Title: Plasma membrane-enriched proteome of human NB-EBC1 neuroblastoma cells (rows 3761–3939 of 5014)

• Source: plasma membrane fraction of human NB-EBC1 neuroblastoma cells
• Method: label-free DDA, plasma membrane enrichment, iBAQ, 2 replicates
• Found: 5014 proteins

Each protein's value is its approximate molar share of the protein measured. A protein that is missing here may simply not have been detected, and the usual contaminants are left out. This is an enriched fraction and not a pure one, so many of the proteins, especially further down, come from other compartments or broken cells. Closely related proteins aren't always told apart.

3761. NXF1 — 5.5 ppm
3762. NOL6 — 5.5 ppm
3763. MYO18A — 5.5 ppm
3764. PURB — 5.4 ppm, detected in 1 of 2
3765. SEMA6D — 5.4 ppm, detected in 1 of 2
3766. GSN — 5.4 ppm
3767. MAN2A1 — 5.4 ppm
3768. HAUS3 — 5.4 ppm
3769. SLC25A15 — 5.4 ppm, detected in 1 of 2
3770. CHERP — 5.4 ppm
3771. AMPD2 — 5.4 ppm
3772. TBL1XR1 — 5.4 ppm
3773. NCDN — 5.4 ppm
3774. CNOT2 — 5.4 ppm, detected in 1 of 2
3775. MAP1S — 5.4 ppm
3776. PRPF38A — 5.4 ppm, detected in 1 of 2
3777. SLC12A6 — 5.4 ppm
3778. DDX52 — 5.4 ppm
3779. DTNA — 5.4 ppm
3780. ANAPC4 — 5.3 ppm
3781. PLIN2 — 5.3 ppm
3782. AKR1C1 — 5.3 ppm
3783. TTK — 5.3 ppm
3784. DPY19L3 — 5.3 ppm, detected in 1 of 2
3785. STRN3 — 5.3 ppm
3786. TMEM231 — 5.3 ppm, detected in 1 of 2
3787. SEPTIN5 — 5.3 ppm, detected in 1 of 2
3788. THOC3 — 5.3 ppm, detected in 1 of 2
3789. POLB — 5.3 ppm, detected in 1 of 2
3790. MED19 — 5.3 ppm, detected in 1 of 2
3791. SLC26A6 — 5.3 ppm, detected in 1 of 2
3792. TMEM39B — 5.3 ppm
3793. ALS2CL — 5.3 ppm
3794. PCBD1 — 5.3 ppm, detected in 1 of 2
3795. RPTOR — 5.3 ppm
3796. BIN1 — 5.3 ppm
3797. COASY — 5.3 ppm
3798. NOP53 — 5.2 ppm
3799. THBS3 — 5.2 ppm
3800. USP15 — 5.2 ppm
3801. SMU1 — 5.2 ppm
3802. FERMT3 — 5.2 ppm, detected in 1 of 2
3803. NCK2 — 5.2 ppm, detected in 1 of 2
3804. IGSF1 — 5.2 ppm
3805. BICD2 — 5.2 ppm
3806. PPOX — 5.2 ppm
3807. TPCN1 — 5.2 ppm
3808. PHF5A — 5.2 ppm, detected in 1 of 2
3809. CSDE1 — 5.1 ppm
3810. PNMA1 — 5.1 ppm
3811. ZNRF1 — 5.1 ppm
3812. KCNAB1 — 5.1 ppm
3813. SLC36A1 — 5.1 ppm, detected in 1 of 2
3814. GIGYF2 — 5.1 ppm
3815. PPP4R3A — 5.1 ppm
3816. SCYL3 — 5.1 ppm
3817. GBE1 — 5.1 ppm
3818. CNTNAP2 — 5.1 ppm
3819. KIF2C — 5.1 ppm
3820. CRNKL1 — 5.1 ppm
3821. PRPS2 — 5.1 ppm
3822. SMARCD1 — 5.1 ppm
3823. DHX36 — 5.1 ppm, detected in 1 of 2
3824. UBXN8 — 5.1 ppm
3825. ZDHHC15 — 5.1 ppm, detected in 1 of 2
3826. UNC13D — 5.1 ppm
3827. PPFIBP2 — 5.1 ppm
3828. WWP2 — 5.1 ppm
3829. CCM2 — 5.1 ppm
3830. VPS36 — 5.1 ppm
3831. GRTP1 — 5.1 ppm, detected in 1 of 2
3832. NLGN3 — 5.1 ppm, detected in 1 of 2
3833. UBE2F — 5 ppm, detected in 1 of 2
3834. ATP7B — 5 ppm
3835. ILKAP — 5 ppm
3836. IGSF9 — 5 ppm
3837. FGFR1 — 5 ppm
3838. STK10 — 5 ppm
3839. MAK16 — 5 ppm, detected in 1 of 2
3840. RBM42 — 5 ppm, detected in 1 of 2
3841. HNRNPH3 — 5 ppm, detected in 1 of 2
3842. GNB1L — 5 ppm, detected in 1 of 2
3843. CTDSPL — 5 ppm, detected in 1 of 2
3844. PNPT1 — 5 ppm
3845. PARP16 — 5 ppm, detected in 1 of 2
3846. INTS2 — 5 ppm
3847. RABEP1 — 5 ppm
3848. CLPX — 5 ppm
3849. RASA2 — 5 ppm
3850. LPAR2 — 5 ppm
3851. SMARCA5 — 4.9 ppm
3852. EFL1 — 4.9 ppm
3853. LIMCH1 — 4.9 ppm
3854. SYT5 — 4.9 ppm
3855. NCAM2 — 4.9 ppm
3856. DENND6A — 4.9 ppm
3857. NRCAM — 4.9 ppm
3858. NR2C1 — 4.9 ppm
3859. DLGAP4 — 4.9 ppm
3860. WDR36 — 4.9 ppm, detected in 1 of 2
3861. HTT — 4.9 ppm
3862. NOC4L — 4.9 ppm
3863. SIKE1 — 4.9 ppm, detected in 1 of 2
3864. IMPACT — 4.9 ppm, detected in 1 of 2
3865. RAD50 — 4.9 ppm
3866. HMGCR — 4.8 ppm
3867. EFHD2 — 4.8 ppm
3868. KIF26A — 4.8 ppm
3869. CCDC97 — 4.8 ppm, detected in 1 of 2
3870. ZNG1A/ZNG1B/ZNG1E/… — 4.8 ppm, detected in 1 of 2
3871. MANBA — 4.8 ppm
3872. ANAPC1 — 4.8 ppm
3873. PXN — 4.8 ppm
3874. PAPSS1 — 4.8 ppm
3875. ARHGAP5 — 4.8 ppm
3876. ANLN — 4.7 ppm
3877. RAB42 — 4.7 ppm
3878. SPECC1L — 4.7 ppm
3879. NIPSNAP2 — 4.7 ppm, detected in 1 of 2
3880. SIL1 — 4.7 ppm, detected in 1 of 2
3881. DISP2 — 4.7 ppm
3882. MAIP1 — 4.7 ppm
3883. SCLY — 4.7 ppm
3884. PEG10 — 4.7 ppm, detected in 1 of 2
3885. CRISPLD1 — 4.7 ppm, detected in 1 of 2
3886. CDC16 — 4.7 ppm
3887. PDIA5 — 4.7 ppm, detected in 1 of 2
3888. RAB30 — 4.7 ppm, detected in 1 of 2
3889. POLDIP3 — 4.7 ppm, detected in 1 of 2
3890. PRPF3 — 4.7 ppm
3891. ECD — 4.7 ppm, detected in 1 of 2
3892. GBP4 — 4.7 ppm, detected in 1 of 2
3893. KCNAB2 — 4.7 ppm, detected in 1 of 2
3894. TRIM9 — 4.7 ppm
3895. SKP2 — 4.6 ppm
3896. SAMHD1 — 4.6 ppm
3897. LRWD1 — 4.6 ppm
3898. ANAPC5 — 4.6 ppm
3899. MRI1 — 4.6 ppm
3900. SFXN5 — 4.6 ppm, detected in 1 of 2
3901. CD74 — 4.6 ppm, detected in 1 of 2
3902. ADGRB3 — 4.6 ppm
3903. ACOT2/ACOT1 — 4.6 ppm
3904. NCAPG2 — 4.6 ppm
3905. CD109 — 4.6 ppm
3906. DNMT1 — 4.6 ppm
3907. COMMD10 — 4.6 ppm
3908. WIPI2 — 4.6 ppm, detected in 1 of 2
3909. TPPP3 — 4.6 ppm, detected in 1 of 2
3910. RB1CC1 — 4.6 ppm
3911. CDH10 — 4.6 ppm
3912. ATF6B — 4.5 ppm
3913. TRIP10 — 4.5 ppm, detected in 1 of 2
3914. RIPOR1 — 4.5 ppm
3915. DGAT1 — 4.5 ppm
3916. THOC2 — 4.5 ppm
3917. LZTFL1 — 4.5 ppm, detected in 1 of 2
3918. MLH1 — 4.5 ppm
3919. CD2AP — 4.5 ppm
3920. PCDH17 — 4.5 ppm
3921. TMEM68 — 4.5 ppm, detected in 1 of 2
3922. METTL16 — 4.5 ppm, detected in 1 of 2
3923. ZNF3 — 4.5 ppm, detected in 1 of 2
3924. GEMIN5 — 4.5 ppm
3925. SLC44A1 — 4.5 ppm
3926. CAMSAP2 — 4.5 ppm
3927. RTTN — 4.5 ppm
3928. HEATR1 — 4.5 ppm
3929. DCLK1 — 4.5 ppm
3930. SUN2 — 4.5 ppm
3931. XRCC1 — 4.5 ppm
3932. CDK7 — 4.5 ppm, detected in 1 of 2
3933. ERC1 — 4.5 ppm
3934. CACNB3 — 4.5 ppm
3935. PTPN23 — 4.5 ppm
3936. HDAC6 — 4.4 ppm, detected in 1 of 2
3937. USP30 — 4.4 ppm
3938. SMCR8 — 4.4 ppm
3939. DPY19L4 — 4.4 ppm